Title: DNAJB14 (DnaJ homolog subfamily B member 14), Homo sapiens [Q8TBM8]

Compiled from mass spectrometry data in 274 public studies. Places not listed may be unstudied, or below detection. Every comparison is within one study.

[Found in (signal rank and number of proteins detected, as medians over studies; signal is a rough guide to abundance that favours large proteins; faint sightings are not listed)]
- CA1 region of hippocampus — no. 970 of 5300 (1 study)
- chorionic villi — no. 720 of 1500 (1 study)
- LM2 cells — no. 1900 of 7400 (1 study)
- valve interstitial cells — no. 2200 of 7600 (1 study)
- prefrontal cortex — no. 2600 of 8500 (1 study)
- VL-17A cells — no. 2200 of 6100 (1 study)
- OV231 cells — no. 2500 of 7200 (1 study)
- mesangial cells — no. 2600 of 6800 (1 study)
- HLE-B3 cells — no. 2200 of 4600 (1 study)
- HFFF-TERT fibroblasts (Homo sapiens with Human betaherpesvirus 5) — no. 2700 of 7000 (2 studies, 2500 to 3000)
- HT-29 cells — no. 2900 of 7500 (3 studies, 770 to 5700)
- A549-ACE2 cells — no. 2700 of 6300 (1 study)
- embryoid bodies — no. 2900 of 7200 (1 study)
- foreskin fibroblasts — no. 2900 of 7200 (1 study)
- A549 cells (Homo sapiens with Simian adenovirus Y25 with Severe acute respiratory syndrome coronavirus 2) — no. 2700 of 6400 (1 study)
- dermal fibroblasts — no. 2400 of 4900 (2 studies, 720 to 4100)
- A549-ACE2 cells (Homo sapiens with Severe acute respiratory syndrome coronavirus 2) — no. 2700 of 6300 (1 study)
- Ishikawa cells — no. 2900 of 6800 (1 study)
- THP-1 macrophages — no. 2800 of 6300 (2 studies, 2200 to 3400)
- GSC456 glioblastoma stem cells — no. 3000 of 7000 (1 study)
- HFFF-TERT fibroblasts (Homo sapiens with human cytomegalovirus) — no. 3100 of 7300 (1 study)
- SUM159PT cells — no. 3100 of 7200 (1 study)
- CD4+ T cells — no. 3200 of 7700 (1 study)
- blastocyst — no. 2800 of 5800 (1 study)
- 1BR3-hTERT cells — no. 3200 of 7400 (1 study)
- Huh7 cells (Homo sapiens with Severe acute respiratory syndrome coronavirus 2) — no. 3200 of 7600 (1 study)
- AsPC-1 cells — no. 3100 of 6700 (1 study)
- N/TERT-1 keratinocytes — no. 3100 of 6900 (1 study)
- A549 cells (Homo sapiens with Influenza A virus) — no. 3500 of 8800 (2 studies, 2400 to 4700)
- RC-K8 cells — no. 3400 of 7800 (1 study)
- fibroblasts (Homo sapiens with Human betaherpesvirus 5) — no. 3200 of 6900 (1 study)
- MRC-5 cells (Homo sapiens with Simian adenovirus Y25 with Severe acute respiratory syndrome coronavirus 2) — no. 3000 of 5900 (1 study)
- umbilical vein endothelial cells — no. 3200 of 6500 (1 study)
- A375 cells — no. 3600 of 8000 (3 studies, 2700 to 3700)
- DKFZ-BT40 cells — no. 3000 of 5600 (1 study)
- coronary artery smooth muscle cells — no. 2600 of 4000 (1 study)
- TIG-3 cells — no. 3300 of 6700 (1 study)
- MRC-5 cells — no. 3200 of 5900 (1 study)
- proximal tubular epithelial cells — no. 3300 of 6400 (1 study)
- kidney tubular epithelial cells — no. 3900 of 9200 (1 study)
- DU145 cells — no. 3200 of 6200 (2 studies, 3000 to 3500)
- Ramos cells — no. 3400 of 6800 (1 study)
- THP-1 macrophages (Homo sapiens with Vaccinia virus) — no. 3500 of 7200 (1 study)
- mesenchymal stem cells — no. 3400 of 6900 (2 studies, 2200 to 4600)
- RKO cells — no. 3500 of 7300 (3 studies, 1400 to 4500)
- T-ALL cells — no. 3600 of 7500 (1 study)
- colon organoids — no. 3500 of 6800 (1 study)
- fibroblasts — no. 3600 of 7200 (2 studies, 3400 to 3800)
- HCT-15 cells — no. 3300 of 5900 (2 studies, 2900 to 3600)
- Flp-In T-REx 293 cells — no. 3900 of 8300 (1 study)
- CD4+ CAR-T cells — no. 3000 of 5100 (1 study)
- dentate gyrus — no. 3000 of 4900 (1 study)
- metastatic pancreatic ductal adenocarcinoma tumor — no. 3600 of 7000 (1 study)
- ARPE-19 cells — no. 3900 of 8300 (1 study)
- MD55A3 cells — no. 3800 of 7700 (1 study)
- BT-549 cells — no. 3700 of 7200 (2 studies, 3300 to 4000)
- HCT116 cells — no. 3600 of 6700 (13 studies, middle half 3300 to 4000)
- 1321N1 cells — no. 4500 of 11000 (1 study)
- DKFZ-BT66 cells — no. 3300 of 5700 (1 study)
- GP2d cells — no. 3500 of 6200 (1 study)
- SK-MEL-28 cells — no. 4600 of 11000 (1 study)
- monocyte-derived macrophages — no. 3300 of 5500 (2 studies, 2900 to 3700)
- HT-1080 cells — no. 4100 of 8500 (2 studies, 3600 to 4600)
- K029A cells — no. 3600 of 6600 (1 study)
- NALM-6 cells — no. 4000 of 8100 (1 study)
- MDA-MB-231 cells — no. 3800 of 7000 (9 studies, middle half 3100 to 5400)
- SEM cells — no. 4100 of 8100 (1 study)
- A549-hACE2 cells — no. 3700 of 6700 (1 study)
- OECM-1 cells — no. 3700 of 6700 (1 study)
- hTERT RPE-1 cells — no. 3800 of 7100 (1 study)
- SNU-C5 cells (Homo sapiens with Escherichia coli) — no. 4300 of 9100 (1 study)
- A549-hACE2 cells (Homo sapiens with Severe acute respiratory syndrome coronavirus 2) — no. 3700 of 6700 (1 study)
- OCI-Ly1 cells — no. 4000 of 7900 (1 study)
- THP-1 cells — no. 3500 of 6000 (4 studies, 2900 to 4200)
- prostate cancer cells — no. 4500 of 9600 (1 study)
- LNCaP AI cells — no. 3700 of 6700 (1 study)
- MEL202 R625G-DEG cells — no. 4100 of 7900 (1 study)
- HL-60 cells — no. 3500 of 5900 (1 study)
- HAP1 cells — no. 3900 of 7200 (4 studies, 2200 to 6000)
- SNU-C5 cells — no. 4100 of 8000 (1 study)
- PANC-1 cells — no. 4100 of 7800 (3 studies, 3300 to 5000)
- 293T cells — no. 4000 of 7600 (1 study)
- blood outgrowth endothelial cells — no. 4200 of 8300 (1 study)
- 293T cells (Homo sapiens with Severe acute respiratory syndrome coronavirus 2) — no. 4000 of 7600 (1 study)
- tumor — no. 3700 of 6200 (1 study)
- induced pluripotent stem cells — no. 4100 of 7700 (3 studies, 2600 to 4600)
- MOLT-4 cells — no. 3300 of 5000 (1 study)
- MM.1S cells — no. 4300 of 8300 (1 study)
- T47D cells — no. 3900 of 6900 (1 study)
- articular chondrocytes — no. 4000 of 7200 (1 study)
- HFFF2 cells (Homo sapiens with Human betaherpesvirus 5) — no. 3900 of 6800 (1 study)
- white matter — no. 4000 of 6900 (1 study)
- iPSC-derived microglia — no. 3800 of 6500 (1 study)
- BLM cells — no. 4200 of 7700 (1 study)
- Jurkat cells — no. 4100 of 7500 (9 studies, middle half 3100 to 4700)
- pancreatic cancer cells — no. 3700 of 5900 (2 studies, 2300 to 5100)
- LPS141 cells — no. 4400 of 8200 (1 study)
- patient-derived tumoroids — no. 3900 of 6600 (1 study)
- fibroblasts (Homo sapiens with human cytomegalovirus) — no. 3900 of 6600 (1 study)
- WM239A cells — no. 4100 of 7200 (1 study)
- NCI-H1975 cells — no. 4300 of 7900 (1 study)
- TT cells — no. 4400 of 8100 (1 study)
- astrocytes (Homo sapiens with Severe acute respiratory syndrome coronavirus 2) — no. 3700 of 5600 (1 study)
- Huh7 cells (Homo sapiens with SARS coronavirus) — no. 3900 of 6500 (1 study)
- U2OS cells — no. 4300 of 7800 (6 studies, 3700 to 5200)
- SW480 cells — no. 4500 of 8500 (3 studies, 3800 to 5700)
- A549 cells — no. 4300 of 7500 (13 studies, middle half 3500 to 5000)
- liver endothelial cells — no. 4500 of 8400 (1 study)
- temporal cortex — no. 3600 of 5300 (1 study)
- CD8+ CAR-T cells — no. 4000 of 6400 (1 study)
- MCF7 cells — no. 4400 of 7800 (7 studies, 1600 to 5400)
- Huh7 cells — no. 4300 of 7600 (7 studies, 3200 to 5700)
- SK-MEL-147 cells — no. 4400 of 8000 (1 study)
- HEK293T cells — no. 4200 of 7200 (5 studies, 2800 to 6800)
- LS1034 cells — no. 4400 of 7900 (1 study)
- embryonic stem cells — no. 4500 of 8100 (4 studies, 4000 to 4700)
- HPAC cells — no. 3900 of 6100 (1 study)
- cardiac endothelial cells — no. 4600 of 8400 (1 study)
- aortic endothelial cells — no. 4700 of 8600 (1 study)
- BT-20 cells — no. 4600 of 8100 (1 study)
- KBM-7 cells — no. 4400 of 7500 (1 study)
- SH-SY5Y cells — no. 4900 of 9400 (4 studies, 4500 to 6400)
- iPSC-derived cardiomyocytes — no. 4700 of 8600 (2 studies, 3900 to 5500)
- skin fibroblasts — no. 4300 of 7300 (2 studies, 3800 to 4900)
- MDA-MB-468 cells — no. 4800 of 8800 (2 studies, 4400 to 5100)
- IMR-90 cells — no. 4400 of 7500 (1 study)
- ovarian clear cell carcinoma cells — no. 4000 of 6100 (1 study)
- astrocytes (Homo sapiens with Human immunodeficiency virus 1 with Severe acute respiratory syndrome coronavirus 2) — no. 3800 of 5600 (1 study)
- synovial membrane — no. 4300 of 7000 (1 study)
- HMy2.C1R cells — no. 4500 of 7700 (1 study)
- SK-N-BE(2) cells — no. 4500 of 7600 (1 study)
- KM12L4a cells — no. 3900 of 5600 (1 study)
- KG-1a cells — no. 4000 of 6000 (1 study)
- HFFF2 cells — no. 4200 of 6700 (1 study)
- SU.86.86 cells — no. 4600 of 7900 (1 study)
- iPSC-derived midbrain progenitor cells — no. 4300 of 6700 (1 study)
- Hs 578T cells — no. 4000 of 5800 (1 study)
- HepG2 cells — no. 4700 of 8000 (10 studies, middle half 4500 to 5000)
- PC-3 cells — no. 4400 of 6900 (3 studies, 4000 to 4700)
- brain endothelial cells — no. 4900 of 8500 (1 study)
- iPSC-derived astrocytes (Homo sapiens with JC polyomavirus) — no. 4600 of 7600 (1 study)
- NCI-H929 cells — no. 4900 of 8500 (1 study)
- cultured cancer cells — no. 4900 of 8300 (1 study)
- renal proximal tubular epithelial cells (Homo sapiens with BK polyomavirus) — no. 4300 of 6400 (1 study)
- renal proximal tubular epithelial cells — no. 4300 of 6400 (1 study)
- lung endothelial cells — no. 5000 of 8500 (1 study)
- cholangiocytes — no. 4700 of 7500 (1 study)
- LS174T cells — no. 4200 of 6000 (1 study)
- LS180 cells — no. 5600 of 11000 (1 study)
- kidney endothelial cells — no. 5000 of 8500 (1 study)
- Calu-3 cells — no. 4600 of 7400 (1 study)
- midbrain organoids — no. 4300 of 6300 (1 study)
- U937 cells — no. 4600 of 7300 (1 study)
- A-498 cells — no. 4700 of 7400 (1 study)
- melanoma cells — no. 4700 of 7400 (1 study)
- colon goblet cells — no. 4500 of 6800 (1 study)
- pancreatic neuroendocrine neoplasm — no. 4600 of 7000 (1 study)
- JJN-3 cells — no. 5100 of 8400 (1 study)
- pericytes (Homo sapiens with Severe acute respiratory syndrome coronavirus 2) — no. 4500 of 6500 (1 study)
- 22Rv1 cells — no. 4600 of 6700 (3 studies, 3000 to 5100)
- SW1990 cells — no. 4700 of 7000 (1 study)
- K562 cells — no. 5100 of 8100 (3 studies, 4000 to 5200)
- HEK293 cells — no. 5200 of 8700 (5 studies, 3900 to 6000)
- SK-MEL-2 cells — no. 4500 of 6600 (1 study)
- OV81.2 cells — no. 4800 of 7200 (1 study)
- HUVEC — no. 5200 of 8500 (1 study)
- KM12 cells — no. 4600 of 6700 (1 study)
- lymphoma cell lines — no. 5400 of 9100 (1 study)
- OVCAR-3 cells — no. 5300 of 8700 (2 studies, 4600 to 6000)
- neural progenitor cells — no. 4900 of 7500 (2 studies, 4600 to 5200)
- iPSC-derived cardiac cells — no. 4700 of 6800 (1 study)
- trophectoderm-like cells — no. 5300 of 8600 (1 study)
- NCI-H2030 cells — no. 5100 of 7900 (1 study)
- endothelial colony forming cells — no. 5200 of 8300 (1 study)
- MCF7 and T47D cells — no. 5000 of 7400 (1 study)
- A431 cells — no. 5100 of 7900 (1 study)
- medulloblastoma — no. 5300 of 8200 (1 study)
- Caco-2 cells (Homo sapiens with Severe acute respiratory syndrome coronavirus 2) — no. 5000 of 7400 (1 study)
- Caco-2 cells — no. 5000 of 7400 (1 study)
- Calu-3 cells (Homo sapiens with Severe acute respiratory syndrome coronavirus 2) — no. 5000 of 7400 (2 studies, 4900 to 5100)
- medulloblastoma tumor — no. 5300 of 8300 (1 study)
- glioblastoma cells — no. 5000 of 7200 (1 study)
- iPSC-derived dopaminergic neurons — no. 5500 of 8800 (1 study)
- NCI-H1568 cells — no. 5000 of 7200 (1 study)
- MIA PaCa-2 cells — no. 5200 of 7800 (2 studies, 4500 to 5900)
- DLD-1 cells — no. 5800 of 9300 (2 studies, 5600 to 5900)
- MV4-11 cells — no. 5500 of 8400 (2 studies, 4800 to 6300)
- iPSC-derived macrophages — no. 5800 of 9100 (1 study)
- iPSC-derived neural cells — no. 5700 of 8300 (1 study)
- NB1 cells — no. 5700 of 8300 (2 studies, 4600 to 6800)
- T-REx-293 cells — no. 5900 of 8900 (1 study)
- colorectal tumor — no. 6600 of 10000 (1 study)
- Merkel cell carcinoma xenograft tumor (Homo sapiens with Mus musculus) — no. 6900 of 11000 (1 study)

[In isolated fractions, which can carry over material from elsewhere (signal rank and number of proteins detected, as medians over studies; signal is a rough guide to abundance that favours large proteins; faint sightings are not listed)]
- HEK293T cells, REEP5-positive ER membrane vesicles — no. 550 of 3700 (1 study)
- HEK293T cells, SEC61b-positive ER membrane vesicles — no. 400 of 1700 (1 study)
- A549 cells, early endosomes (Homo sapiens with Influenza A virus) — no. 2000 of 7400 (1 study)
- A549 cells, late endosomes (Homo sapiens with Influenza A virus) — no. 2000 of 7200 (1 study)

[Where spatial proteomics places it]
- endoplasmic reticulum — Flp-In 293 cells, MRC-5 cells, HEK293 cells, U2OS cells, THP-1 cells, iNeurons, CFBE41o- cells, A549 cells
- endoplasmic reticulum, including peroxisome — HCC827 cells, NCI-H322 cells, U251 cells

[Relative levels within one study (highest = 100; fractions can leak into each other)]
- HCC38 cells 100, CAL-51 cells 81, SUM149PT cells 69, BT-20 cells 61, down to HCC1143 cells 49
- RKO cells 100, induced pluripotent stem cells 57, HT-29 cells 48
- CCRF-SB cells 100, Jurkat cells 96, PEER cells 71, DND-41 cells 67, down to MOLT-17 cells 25
- TT cells 100, SU.86.86 cells 83, KYSE-270 cells 25, COR-L24 cells 5
- Jurkat cells 100, SK-MEL-2 cells 87, LPS141 cells 76, BLM cells 76, down to K562 cells 13
- AsPC-1 cells 100, HPAC cells 50, PANC-1 cells 36, Panc 10.05 cells 33, down to MIA PaCa-2 cells 16
- fractions of HEK293T cells: REEP5-positive ER membrane vesicles 100, microsomes 9, whole 3
- fractions of HEK293T cells: SEC61b-positive ER membrane vesicles 100, microsomes 17, whole 7
- fractions of MDA-MB-231 cells: motile vesicles 100, large extracellular vesicles 65, blebbisomes 44, small extracellular vesicles 9

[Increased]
- migrasomes purified from human 786-O renal carcinoma cells; ITM2B knockdown vs control: 1.8-fold (n=3)
- primary human brain astrocytes cultured from healthy cortical tissue; SARS-CoV-2 infection vs mock: 1.3-fold (n=3)
- primary B cells isolated from human peripheral blood and cultured; EBV infection (2 days) vs uninfected: 1.9-fold (n=3)
- primary B cells isolated from human peripheral blood and cultured; EBV infection (14 days) vs uninfected: 1.5-fold (n=3)
- primary B cells isolated from human peripheral blood and cultured; EBV infection (28 days) vs uninfected: 1.5-fold (n=3)
- primary human coronary artery endothelial cells cultured for 7 days; 1% O2 vs 20% O2 for 7 days: 1.9-fold (n=5)
- CT5-3hTERT cancer-associated fibroblast spheroids; omipalisib vs DMSO: 1.8-fold (n=3)
- cultured human cells; covalent PIN1 inhibitor CL41 vs DMSO: 1.7-fold (n=2)
- cultured human cells; covalent PIN1 inhibitor CL71 vs DMSO: 1.6-fold (n=2)
- cultured human cells; covalent PIN1 inhibitor CL74 vs DMSO: 1.4-fold (n=2)
- cultured human cells (FamC set); Torin plus ATR inhibitor vs Torin alone: 1.5-fold (n=4)
- human HEK293T cells; chronic heat stress 39 °C for 1 day vs 37 °C, wild type: 2-fold (n=3)
- human HEK293T cells; chronic heat stress 39 °C for 4 days vs 37 °C, wild type: 1.9-fold (n=3)
- human HEK293T cells; chronic heat stress 39 °C for 4 days vs 37 °C, Hsp90α knockout: 1.7-fold (n=3)
- human HFFF-TERT fibroblasts; MG132 (from 2 h after infection) vs no MG132, in vaccinia virus infection at 12 h: 1.3-fold (n=3)
- human HT-29 colorectal adenocarcinoma cells; 25 µM mitragynine (24 h) vs DMSO vehicle: 3.7-fold (n=5)
- human HT-29 colorectal adenocarcinoma cells; 50 µM mitragynine (24 h) vs DMSO vehicle: 3.2-fold (n=5)
- human KOLF2.1J iPSCs differentiated into neurons in culture; day 10 of neuronal differentiation vs undifferentiated iPSCs: 3.5-fold (n=5)
- human KOLF2.1J iPSCs differentiated into neurons in culture; day 14 of neuronal differentiation vs undifferentiated iPSCs: 4.2-fold (n=5)
- human KOLF2.1J iPSCs differentiated into neurons in culture; day 21 of neuronal differentiation vs undifferentiated iPSCs: 5.1-fold (n=5)
- human KOLF2.1J iPSCs differentiated into neurons in culture; day 28 of neuronal differentiation vs undifferentiated iPSCs: 7.6-fold (n=5)
- human Ff-I01 iPSCs differentiated into hepatocyte-like cells in 2D culture; day 4 of differentiation vs day 0 iPSCs: 2-fold (n=2)
- human Ff-I01 iPSCs differentiated into hepatocyte-like cells in 2D culture; day 7 of differentiation vs day 0 iPSCs: 2.7-fold (n=3)
- human Ff-I01 iPSCs differentiated into hepatocyte-like cells in 2D culture; day 9 of differentiation vs day 0 iPSCs: 1.8-fold (n=3)
- human Ff-I01 iPSCs differentiated into hepatocyte-like cells in 2D culture; day 11 of differentiation vs day 0 iPSCs: 2.5-fold (n=3); this study has 3 more such comparisons
- human RD-ES Ewing sarcoma cells with doxycycline-inducible EWSR1-FLI1 shRNA; doxycycline-induced EWSR1-FLI1 knockdown vs untreated: 1.9-fold (n=3)
- human UM-Chor1 chordoma cells expressing Cas9; TBXT-inhibiting DARPin D4 vs control DARPin E3_5, both with non-targeting sgRNA: 1.5-fold (n=3)

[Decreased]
- human Calu-3 cells; SARS-CoV-2 infection (24 h) vs mock: 1.3-fold (n=3)
- human clear cell renal cell carcinoma (ccRCC) cell line cells; STBD1 siRNA knockdown vs control siRNA: 1.7-fold (n=3)
- cultured human cells (FamC set); Torin vs DMSO: 1.8-fold (n=4)
- cultured human cells (FamB set); Torin vs DMSO: 1.5-fold (n=4)
- human neural stem cells differentiated in culture for 14 days vs human neural stem cells in culture; 14 days of differentiation (PBS) vs undifferentiated: 1.9-fold (n=3)
- FACS-sorted erythroid cells from in vitro differentiation of human CD34+ hematopoietic stem and progenitor cells; polychromatophilic stage vs late basophilic stage: 2.1-fold (n=4)
- human HEK293 cells; BI03058451 (1 µM, 24 h) vs DMSO: 1.8-fold (n=3)
- human HEK293 cells; cycloheximide (100 µg/ml, 24 h) vs DMSO: 1.9-fold (n=3)
- human HEK293 cells; CC-885 (1 µM, 24 h) vs DMSO: 1.8-fold (n=3)
- human HEK293 wild-type cells; hypoxia (1% O2, 1 week) vs normoxia (21% O2): 1.6-fold (n=3)
- human HEK293T cells; ATP5PD knockout vs wild type: 1.5-fold (n=3)
- human Huh7.5 hepatoma cells transduced with lentivirus; Zika virus infection vs mock, in empty-vector control cells: 3.2-fold (n=4)
- human Huh7.5 hepatoma cells transduced with lentivirus; dengue virus 2 infection vs mock, in empty-vector control cells: 2.3-fold (n=5)
- H9 human embryonic stem cells differentiating into induced neurons by NGN2 induction; day 6 vs day 0 of neuronal differentiation: 1.4-fold (n=2)
- H9 human embryonic stem cells differentiating into induced neurons by NGN2 induction; day 8 vs day 0 of neuronal differentiation: 1.5-fold (n=2)
- H9 human embryonic stem cells differentiating into induced neurons by NGN2 induction; day 12 vs day 0 of neuronal differentiation: 1.4-fold (n=2)
- human iPSC-derived cells carrying doxycycline-inducible NGN2, cultured feeder-free; day 7 of neuronal induction vs undifferentiated iPSCs: 2.6-fold (n=3)
- human iPSC-derived cells carrying doxycycline-inducible NGN2, cultured feeder-free; day 14 of neuronal induction vs undifferentiated iPSCs: 2.8-fold (n=3)
- human iPSC-derived cardiomyocytes; day 60 vs day 5 of maturation, wild type: quantified only in WT day 5 (n=3)
- human iPSC-derived cardiomyocytes; day 60 vs day 5 of maturation, cTnC D65A mutant: quantified only in D65A day 5 (n=3)
- human iPSC-derived (KOLF2.1J) neurons differentiated for 21 days; H1N1 (MOI 5, 48 h) vs mock infection: quantified only in mock 48 h (n=3)
- immortalized human KM155C25 skeletal muscle satellite cells; differentiation day 3 (72 h) vs proliferating myoblasts (day -1): 1.3-fold (n=3)
- human MOLM-14 acute myeloid leukemia cells; 100 nM crenolanib vs DMSO control: 1.5-fold (n=3)
- human MOLM-14 acute myeloid leukemia cells; crenolanib plus HPI-1 combination vs DMSO control: 1.6-fold (n=3)
- human OCI-Ly18 diffuse large B cell lymphoma cells; EZH2 inhibitor vs DMSO: 1.9-fold (n=4)
- human OCI-Ly18 diffuse large B cell lymphoma cells; DOT1L inhibitor plus EZH2 inhibitor vs DMSO: 2.2-fold (n=4)
- human OMM2.5 uveal melanoma cells expressing Cas9 with a doxycycline-inducible CDS2 sgRNA; doxycycline-induced CDS2 knockout vs DMSO vehicle: 1.3-fold (n=3)
- human PaTu-8902 pancreatic cancer cells; 5 uM brequinar (24 h) vs DMSO: 1.4-fold (n=3)
- human PaTu-8902 pancreatic cancer cells; 500 nM brequinar (7 days) vs DMSO: 1.3-fold (n=3)
- human PaTu-8988T pancreatic cancer cells; 5 uM brequinar (24 h) vs DMSO: 1.7-fold (n=3)
- human RWPE-1 benign prostate epithelial cells; KSFM vs MEM culture medium in RWPE-1 cells: 1.9-fold (n=3)
- human SK-N-BE2 neuroblastoma cells expressing Cas9; MPP8 knockout vs non-targeting control: quantified only in NTC control (n=3)
- human SU-DHL-6 diffuse large B cell lymphoma cells; DOT1L inhibitor plus EZH2 inhibitor vs DMSO: 1.8-fold (n=4)
- human SW620 colorectal adenocarcinoma cells vs human SW480 colorectal adenocarcinoma cells; SW620 vs SW480 cells: 1.7-fold (n=3)

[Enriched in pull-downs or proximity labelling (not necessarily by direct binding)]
- anti-FLAG pull-downs from human BT-12 atypical teratoid rhabdoid tumor cells; 3xFLAG-AMBRA1 pull-down vs 3xFLAG alone: quantified only in BT12 AMBRA1 (n=5)
- anti-FLAG pull-downs from human CHLA-266 atypical teratoid rhabdoid tumor cells; 3xFLAG-AMBRA1 pull-down vs 3xFLAG alone, both with pevonedistat: 3.2-fold (n=5)
- streptavidin pull-downs from ER membrane fractions of human HEK293T cells treated with oleic acid; TurboID-TMEM120A vs TurboID-NES: 5.4-fold (n=3)
- anti-FLAG pull-downs from human Huh7 cells expressing FLAG-tagged dengue virus envelope protein; wild-type envelope pull-down vs control pull-down: quantified only in Huh7 WT E (n=3)
- anti-FLAG pull-downs from human Huh7 cells expressing FLAG-tagged dengue virus envelope protein; E273T envelope pull-down vs control pull-down: quantified only in Huh7 E273T (n=3)
- GFP-Trap pull-downs from lentivirally transduced human HUVECs; mEGFP-SEC22B pull-down vs mEGFP alone pull-down: 40-fold (n=3)
- GFP-trap pull-downs from human RPE1 WDR34-knockout cells stably expressing GFP-tagged proteins, after DSP cross-linking; GFP-WDR34 wild type pull-down vs GFP alone: 2.1-fold (n=3)

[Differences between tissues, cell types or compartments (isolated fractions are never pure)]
- extracellular vesicles isolated by density gradient from postmortem brain tissue of individuals with Alzheimer's disease; density fraction 7 (mitochondria-enriched EVs) vs fraction 4 (endo-lysosomal-enriched EVs): 2.5-fold higher (n=8)
- Homo sapiens foreskin fibroblasts; nuclear vs cytoplasmic fraction, mock-infected: 1.6-fold higher (n=3)
- human HEK293T cells expressing cleavable epitope-tagged REEP5; microsomes vs cell lysate: 2.8-fold higher (n=3)
- human HEK293T cells expressing cleavable epitope-tagged SEC61b; microsomes vs cell lysate: 2-fold higher (n=3)
- extracellular vesicles from human MDA-MB-231 breast cancer cells; MoVes vs small EVs: 11-fold higher (n=3)
- Homo sapiens; RKO cells vs iPSCs: 1.7-fold higher (n=3)

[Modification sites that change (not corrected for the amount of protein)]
- S60 phosphorylation (Q8TBM8): human PANC-1 pancreatic carcinoma cells; vvDD-IL2 vaccinia virus infection vs mock: 2-fold lower (n=4)
- S67 phosphorylation (Q8TBM8): human Jurkat T cells; activation for 6 h vs unstimulated: 2.5-fold higher (n=3)
- S67 phosphorylation (Q8TBM8): human Jurkat T cells; activation for 18 h vs unstimulated: 3-fold higher (n=3)
- S67 phosphorylation (Q8TBM8): primary human monocyte-derived macrophages differentiated in vitro from blood CD14+ monocytes; M2a (M-CSF, then IL-4 and IL-13) vs M1 (GM-CSF, then LPS and IFN-γ): 6.9-fold lower (n=4)
- S67 phosphorylation (Q8TBM8): human PANC-1 pancreatic carcinoma cells; vvDD-IL2 vaccinia virus infection vs mock: 1.5-fold higher (n=4)
- S69 phosphorylation (Q8TBM8): human pluripotent stem cells differentiating into cerebral organoids; 1 day vs 0 min of differentiation: 1.4-fold lower (n=4)
- S69 phosphorylation (Q8TBM8): human pluripotent stem cells differentiating into cerebral organoids; 4 days vs 0 min of differentiation: 1.7-fold lower (n=4)
- S69 phosphorylation (Q8TBM8): human pluripotent stem cells differentiating into cerebral organoids; 8 days vs 0 min of differentiation: 1.5-fold lower (n=4)
- S85 phosphorylation (Q8TBM8): human PANC-1 pancreatic carcinoma cells; vvDD-IL2 vaccinia virus infection vs mock: 1.5-fold higher (n=4)